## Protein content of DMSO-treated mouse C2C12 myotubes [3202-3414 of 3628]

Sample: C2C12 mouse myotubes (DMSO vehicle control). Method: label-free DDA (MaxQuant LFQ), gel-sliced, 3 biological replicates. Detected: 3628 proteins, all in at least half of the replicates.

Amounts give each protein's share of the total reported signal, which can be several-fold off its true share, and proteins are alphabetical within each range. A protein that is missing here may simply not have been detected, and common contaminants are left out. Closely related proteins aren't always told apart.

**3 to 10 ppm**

| Symbol | Accession | Name |
| --- | --- | --- |
| Abcb10 | Q9JI39 | ATP-binding cassette sub-family B member 10, mitochondrial |
| Abcb1b | P06795 | ATP-dependent translocase ABCB1 |
| Abcd1 | P48410 | ATP-binding cassette sub-family D member 1 |
| Abhd4 | Q8VD66 | (Lyso)-N-acylphosphatidylethanolamine lipase |
| Acox3 | Q9EPL9 | Peroxisomal acyl-coenzyme A oxidase 3 |
| Adck1 | Q9D0L4 | AarF domain-containing protein kinase 1 |
| Adnp | Q9Z103 | Activity-dependent neuroprotector homeobox protein |
| Afap1 | Q80YS6 | Actin filament-associated protein 1 |
| Agap3 | Q8VHH5 | Arf-GAP with GTPase, ANK repeat and PH domain-containing protein 3 |
| Aifm2 | Q8BUE4 | Ferroptosis suppressor protein 1 |
| Alg10b | Q3UGP8 | Dol-P-Glc:Glc(2)Man(9)GlcNAc(2)-PP-Dol alpha-1,2-glucosyltransferase |
| Aplp2 | Q06335 | Amyloid beta precursor like protein 2 |
| Araf | P04627 | Serine/threonine-protein kinase A-Raf |
| Arfgef2 | A2A5R2 | Brefeldin A-inhibited guanine nucleotide-exchange protein 2 |
| Arhgap23 | Q69ZH9 | Rho GTPase-activating protein 23 |
| Arhgap5 | P97393 | Rho GTPase-activating protein 5 |
| Arhgef5 | E9Q7D5 | Rho guanine nucleotide exchange factor 5 |
| Ascc3 | E9PZJ8 | Activating signal cointegrator 1 complex subunit 3 |
| Atp13a3 | Q5XF89 | Polyamine-transporting ATPase 13A3 |
| Aven | Q9D9K3 | Cell death regulator Aven |
| Bcar1 | Q61140 | Breast cancer anti-estrogen resistance protein 1 |
| Bsdc1 | Q80Y55 | BSD domain-containing protein 1 |
| Carm1 | Q9WVG6 | Histone-arginine methyltransferase CARM1 |
| Cask | O70589 | Peripheral plasma membrane protein CASK |
| Casp7 | P97864 | Caspase-7 |
| Ccdc102a | Q3TMW1 | Coiled-coil domain-containing protein 102A |
| Ccny | Q8BGU5 | Cyclin-Y |
| Cdc23 | Q8BGZ4 | Cell division cycle protein 23 homolog |
| Cdc42bpa | Q3UU96 | Serine/threonine-protein kinase MRCK alpha |
| Cdc5l | Q6A068 | Cell division cycle 5-like protein |
| Cdc73 | Q8JZM7 | Parafibromin |
| Cdk17 | Q8K0D0 | Cyclin-dependent kinase 17 |
| Cdkn2aip | Q8BI72 | CDKN2A-interacting protein |
| Cherp | Q8CGZ0 | Calcium homeostasis endoplasmic reticulum protein |
| Chuk | Q60680 | Inhibitor of nuclear factor kappa-B kinase subunit alpha |
| Clpb | Q60649 | Mitochondrial disaggregase |
| Cmas | Q99KK2 | N-acylneuraminate cytidylyltransferase |
| Cnot3 | Q8K0V4 | CCR4-NOT transcription complex subunit 3 |
| Cnot6l | Q8VEG6 | CCR4-NOT transcription complex subunit 6-like |
| Cobll1 | Q3UMF0 | Cordon-bleu protein-like 1 |
| Col6a1 | Q04857 | Collagen alpha-1(VI) chain |
| Cpsf1 | Q9EPU4 | Cleavage and polyadenylation specificity factor subunit 1 |
| Csnk1e/Csnk1d | Q9JMK2 | Casein kinase I isoform epsilon |
| Cstf3 | Q99LI7 | Cleavage stimulation factor subunit 3 |
| Ctdp1 | Q7TSG2 | RNA polymerase II subunit A C-terminal domain phosphatase |
| Cyb5d2 | Q5SSH8 | Neuferricin |
| Dcp1a | Q91YD3 | mRNA-decapping enzyme 1A |
| Derl2 | Q8BNI4 | Derlin-2 |
| Dhrs13 | Q5SS80 | Dehydrogenase/reductase SDR family member 13 |
| Dhx30 | Q99PU8 | ATP-dependent RNA helicase DHX30 |
| Dis3 | Q9CSH3 | Exosome complex exonuclease RRP44 |
| Dnaja3 | Q99M87 | DnaJ homolog subfamily A member 3, mitochondrial |
| Dnajb12 | Q9QYI4 | DnaJ homolog subfamily B member 12 |
| Dnmt1 | P13864 | DNA (cytosine-5)-methyltransferase 1 |
| Dock5 | B2RY04 | Dedicator of cytokinesis protein 5 |
| Dock6 | Q8VDR9 | Dedicator of cytokinesis protein 6 |
| Dstyk | Q6XUX1 | Dual serine/threonine and tyrosine protein kinase |
| Dtnbp1 | Q91WZ8 | Dysbindin |
| Dync1i1 | O88485 | Cytoplasmic dynein 1 intermediate chain 1 |
| Edc3 | Q8K2D3 | Enhancer of mRNA-decapping protein 3 |
| Eloa | Q8CB77 | Elongin-A |
| Epn2 | Q8CHU3 | Epsin-2 |
| Exoc7 | O35250 | Exocyst complex component 7 |
| Exog | Q8C163 | Nuclease EXOG, mitochondrial |
| Extl3 | Q9WVL6 | Exostosin-like 3 |
| Fam120c | Q8C3F2 | Constitutive coactivator of PPAR-gamma-like protein 2 |
| Fbn1/Fbn2 | Q61554 | Fibrillin-1 |
| Fbxl8 | Q8CIG9 | F-box/LRR-repeat protein 8 |
| Focad | A2AKG8 | Focadhesin |
| Gak | Q99KY4 | Cyclin-G-associated kinase |
| Galk2 | Q68FH4 | N-acetylgalactosamine kinase |
| Ghdc | Q99J23 | GH3 domain-containing protein |
| Gnai3 | Q9DC51 | Guanine nucleotide-binding protein G(i) subunit alpha-3 |
| Golga4 | Q91VW5 | Golgin subfamily A member 4 |
| Gphn | Q8BUV3 | Gephyrin |
| Gpsm1 | Q6IR34 | G-protein-signaling modulator 1 |
| Gripap1 | Q8VD04 | GRIP1-associated protein 1 |
| Grk2 | Q99MK8 | Beta-adrenergic receptor kinase 1 |
| Gtf2e1 | Q9D0D5 | General transcription factor IIE subunit 1 |
| Gtf3c5 | Q8R2T8 | General transcription factor 3C polypeptide 5 |
| Hcfc1 | Q61191 | Host cell factor 1 |
| Hdac4 | Q6NZM9 | Histone deacetylase 4 |
| Herpud1 | Q9JJK5 | Homocysteine-responsive endoplasmic reticulum-resident ubiquitin-like domain member 1 protein |
| Hid1 | Q8R1F6 | Protein HID1 |
| Igf1r | Q60751 | Insulin-like growth factor 1 receptor |
| Igf2bp2 | Q5SF07 | Insulin-like growth factor 2 mRNA-binding protein 2 |
| Ikbip | Q9DBZ1 | Inhibitor of nuclear factor kappa-B kinase-interacting protein |
| Ikbkb | O88351 | Inhibitor of nuclear factor kappa-B kinase subunit beta |
| Ilvbl | Q8BU33 | 2-hydroxyacyl-CoA lyase 2 |
| Inpp4b | Q6P1Y8 | Type II inositol 3,4-bisphosphate 4-phosphatase |
| Ints1 | Q6P4S8 | Integrator complex subunit 1 |
| Ints2 | Q80UK8 | Integrator complex subunit 2 |
| Ints5 | Q8CHT3 | Integrator complex subunit 5 |
| Itprip | Q3TNL8 | Inositol 1,4,5-trisphosphate receptor-interacting protein |
| Itsn1 | Q9Z0R4 | Intersectin-1 |
| Jph1 | Q9ET80 | Junctophilin-1 |
| Katna1/Katnal1 | Q9WV86 | Katanin p60 ATPase-containing subunit A1 |
| Klhl9 | Q6ZPT1 | Kelch-like protein 9 |
| Kti12 | Q9D1R2 | Protein KTI12 homolog |
| L2hgdh | Q91YP0 | L-2-hydroxyglutarate dehydrogenase, mitochondrial |
| Lama5 | Q61001 | Laminin subunit alpha-5 |
| Lancl2 | Q9JJK2 | LanC-like protein 2 |
| Lars2 | Q8VDC0 | Probable leucine--tRNA ligase, mitochondrial |
| Limd1 | Q9QXD8 | LIM domain-containing protein 1 |
| Lmbrd2 | Q8C561 | G-protein coupled receptor-associated protein LMBRD2 |
| Lpcat3 | Q91V01 | Lysophospholipid acyltransferase 5 |
| Lpin3 | Q99PI4 | Phosphatidate phosphatase LPIN3 |
| Lrch3 | Q8BVU0 | DISP complex protein LRCH3 |
| Lrrc1 | Q80VQ1 | Leucine-rich repeat-containing protein 1 |
| Luc7l | Q9CYI4 | Putative RNA-binding protein Luc7-like 1 |
| Mki67 | E9PVX6 | Proliferation marker protein Ki-67 |
| Mtif2 | Q91YJ5 | Translation initiation factor IF-2, mitochondrial |
| Mttp | O08601 | Microsomal triglyceride transfer protein large subunit |
| Myh4 | Q5SX39 | Myosin-4 |
| Myo9b | Q9QY06 | Unconventional myosin-IXb |
| Nat10 | Q8K224 | RNA cytidine acetyltransferase |
| Ndufaf5 | A2APY7 | Arginine-hydroxylase NDUFAF5, mitochondrial |
| Nelfb | Q8C4Y3 | Negative elongation factor B |
| Nherf1 | P70441 | Na(+)/H(+) exchange regulatory cofactor NHE-RF1 |
| Nop2 | Q922K7 | 28S rRNA (cytosine-C(5))-methyltransferase |
| Nsun4 | Q9CZ57 | 5-cytosine rRNA methyltransferase NSUN4 |
| Nub1 | P54729 | NEDD8 ultimate buster 1 |
| Otud7b | B2RUR8 | OTU domain-containing protein 7B |
| Otulin | Q3UCV8 | Ubiquitin thioesterase otulin |
| Pacsin1 | Q61644 | Protein kinase C and casein kinase substrate in neurons protein 1 |
| Pals2 | Q9JLB0 | Protein PALS2 |
| Parg | O88622 | Poly(ADP-ribose) glycohydrolase |
| Parp4 | E9PYK3 | Protein mono-ADP-ribosyltransferase PARP4 |
| Patl1 | Q3TC46 | Protein PAT1 homolog 1 |
| Paxbp1 | P58501 | PAX3- and PAX7-binding protein 1 |
| Pcbp4 | P57724 | Poly(rC)-binding protein 4 |
| Pde2a | Q922S4 | cGMP-dependent 3',5'-cyclic phosphodiesterase |
| Pds5a | Q6A026 | Sister chromatid cohesion protein PDS5 homolog A |
| Pelo | Q80X73 | Protein pelota homolog |
| Pex13 | Q9D0K1 | Peroxisomal membrane protein PEX13 |
| Pi4ka | E9Q3L2 | Phosphatidylinositol 4-kinase alpha |
| Pik3r1 | P26450 | Phosphatidylinositol 3-kinase regulatory subunit alpha |
| Pitpnm1 | O35954 | Membrane-associated phosphatidylinositol transfer protein 1 |
| Pla2g6 | P97819 | 85/88 kDa calcium-independent phospholipase A2 |
| Plxna1 | P70206 | Plexin-A1 |
| Polb | Q8K409 | DNA polymerase beta |
| Pomgnt1 | Q91X88 | Protein O-linked-mannose beta-1,2-N-acetylglucosaminyltransferase 1 |
| Ppat | Q8CIH9 | Amidophosphoribosyltransferase |
| Ppp2r5b | Q6PD28 | Serine/threonine-protein phosphatase 2A 56 kDa regulatory subunit beta isoform |
| Ppp4r1 | Q8K2V1 | Serine/threonine-protein phosphatase 4 regulatory subunit 1 |
| Ppp4r3a | Q6P2K6 | Serine/threonine-protein phosphatase 4 regulatory subunit 3A |
| Prkg1 | P0C605 | cGMP-dependent protein kinase 1 |
| Prpsap2 | Q8R574 | Phosphoribosyl pyrophosphate synthase-associated protein 2 |
| Ptpn12 | P35831 | Tyrosine-protein phosphatase non-receptor type 12 |
| Pus1 | Q9WU56 | Pseudouridylate synthase 1 homolog |
| Pwp1 | Q99LL5 | Periodic tryptophan protein 1 homolog |
| Rabep2 | Q91WG2 | Rab GTPase-binding effector protein 2 |
| Rasa3 | Q60790 | Ras GTPase-activating protein 3 |
| Rassf7 | Q9DD19 | Ras association domain-containing protein 7 |
| Rbm12 | Q8R4X3 | RNA-binding protein 12 |
| Rbm5 | Q91YE7 | RNA-binding protein 5 |
| Rbmx/Rbmxl1 | Q9WV02 | RNA-binding motif protein, X chromosome |
| Rhot2 | Q8JZN7 | Mitochondrial Rho GTPase 2 |
| Rimoc1 | Q8BR90 | RAB7A-interacting MON1-CCZ1 complex subunit 1 |
| Riox1 | Q9JJF3 | Ribosomal oxygenase 1 |
| Rock1 | P70335 | Rho-associated protein kinase 1 |
| Rufy1 | Q8BIJ7 | RUN and FYVE domain-containing protein 1 |
| Saal1 | Q9D2C2 | Protein SAAL1 |
| Sars2 | Q9JJL8 | Serine--tRNA ligase, mitochondrial |
| Scyl1 | Q9EQC5 | N-terminal kinase-like protein |
| Sec61a2 | Q9JLR1 | Protein transport protein Sec61 subunit alpha isoform 2 |
| Sec62 | Q8BU14 | Translocation protein SEC62 |
| Sh2b1 | Q91ZM2 | SH2B adapter protein 1 |
| Sidt2 | Q8CIF6 | SID1 transmembrane family member 2 |
| Slc12a9 | Q99MR3 | Solute carrier family 12 member 9 |
| Slc35f6 | Q8VE96 | Solute carrier family 35 member F6 |
| Slc7a6os | Q7TPE5 | Probable RNA polymerase II nuclear localization protein SLC7A6OS |
| Smarce1 | O54941 | SWI/SNF-related matrix-associated actin-dependent regulator of chromatin subfamily E member 1 |
| Smc1a | Q9CU62 | Structural maintenance of chromosomes protein 1A |
| Spg7 | Q3ULF4 | Mitochondrial inner membrane m-AAA protease component paraplegin |
| Srpk1 | O70551 | SRSF protein kinase 1 |
| Ssrp1 | Q08943 | FACT complex subunit SSRP1 |
| Stac3 | Q8BZ71 | SH3 and cysteine-rich domain-containing protein 3 |
| Stat1 | P42225 | Signal transducer and activator of transcription 1 |
| Stim2 | P83093 | Stromal interaction molecule 2 |
| Stxbp3 | Q60770 | Syntaxin-binding protein 3 |
| Syvn1 | Q9DBY1 | E3 ubiquitin-protein ligase synoviolin |
| Tab1 | Q8CF89 | TGF-beta-activated kinase 1 and MAP3K7-binding protein 1 |
| Tapt1 | Q4VBD2 | Transmembrane anterior posterior transformation protein 1 |
| Tars3 | Q8BLY2 | Threonine--tRNA ligase 2, cytoplasmic |
| Tbc1d5 | Q80XQ2 | TBC1 domain family member 5 |
| Tep1 | P97499 | Telomerase protein component 1 |
| Tex264 | E9Q137 | Testis-expressed protein 264 homolog |
| Tfip11 | Q9ERA6 | Tuftelin-interacting protein 11 |
| Tjap1 | Q9DCD5 | Tight junction-associated protein 1 |
| Tjp2 | Q9Z0U1 | Tight junction protein 2 |
| Tmem245 | B1AZA5 | Transmembrane protein 245 |
| Tmem259 | Q8CIV2 | Membralin |
| Tns3 | Q5SSZ5 | Tensin-3 |
| Top3b | Q9Z321 | DNA topoisomerase 3-beta-1 |
| Trabd | Q99JY4 | TraB domain-containing protein |
| Trappc12 | Q8K2L8 | Trafficking protein particle complex subunit 12 |
| Trmt1 | Q3TX08 | tRNA (guanine(26)-N(2))-dimethyltransferase |
| Ttc27 | Q8CD92 | Tetratricopeptide repeat protein 27 |
| Tubgcp2 | Q921G8 | Gamma-tubulin complex component 2 |
| Tubgcp3 | P58854 | Gamma-tubulin complex component 3 |
| Ube4a | E9Q735 | Ubiquitin conjugation factor E4 A |
| Ubr5 | Q80TP3 | E3 ubiquitin-protein ligase UBR5 |
| Uevld | Q3U1V6 | Ubiquitin-conjugating enzyme E2 variant 3 |
| Upf2 | A2AT37 | Regulator of nonsense transcripts 2 |
| Usp46/Usp12 | P62069 | Ubiquitin carboxyl-terminal hydrolase 46 |
| Vcpip1 | Q8CDG3 | Deubiquitinating protein VCPIP1 |
| Vps39 | Q8R5L3 | Vam6/Vps39-like protein |
| Vps41 | Q5KU39 | Vacuolar protein sorting-associated protein 41 homolog |
| Vps53 | Q8CCB4 | Vacuolar protein sorting-associated protein 53 homolog |
| Wdr91 | Q7TMQ7 | WD repeat-containing protein 91 |
| Ylpm1 | Q9R0I7 | YLP motif-containing protein 1 |
| Zzef1 | Q5SSH7 | Zinc finger ZZ-type and EF-hand domain-containing protein 1 |